**Glutaredoxin-3 (glrx3) in Xenopus tropicalis**

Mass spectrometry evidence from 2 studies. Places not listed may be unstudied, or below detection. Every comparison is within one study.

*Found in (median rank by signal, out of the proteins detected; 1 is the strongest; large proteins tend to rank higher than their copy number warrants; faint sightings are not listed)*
  embryo; #280 of 1900 (1 study)
  toe tip with claw; #980 of 2100 (1 study)
  toe tip; #1300 of 2300 (1 study)

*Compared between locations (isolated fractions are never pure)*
  clawed inner toe tips vs back skin [Xenopus tropicalis]: 5.2x higher (n=3)